**rbcL – Ribulose bisphosphate carboxylase large chain, Chlamydomonas reinhardtii [P00877]**

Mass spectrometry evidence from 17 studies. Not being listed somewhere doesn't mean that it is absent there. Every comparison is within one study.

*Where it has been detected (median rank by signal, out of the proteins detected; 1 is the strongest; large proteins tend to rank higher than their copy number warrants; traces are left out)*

- cultured cells  no. 3 of 1900 (12 studies, middle half 2 to 4)

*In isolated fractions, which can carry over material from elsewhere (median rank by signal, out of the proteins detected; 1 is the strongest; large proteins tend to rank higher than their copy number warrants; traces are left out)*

- chloroplasts, low-density membrane  no. 3 of 210 (1 study)
- cultured cells, thylakoids  no. 11 of 2200 (1 study)
- cultured cells, extracellular vesicles  no. 10 of 1400 (1 study)
- cultured cells, culture medium  no. 39 of 690 (1 study)
- cultured cells, membranes  no. 100 of 1800 (1 study)
- chloroplasts, thylakoid membranes  no. 78 of 380 (1 study)

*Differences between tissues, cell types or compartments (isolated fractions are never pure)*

- chloroplast membrane fractions from Chlamydomonas reinhardtii cells; low-density membrane vs thylakoid membrane: 51-fold higher (n=2)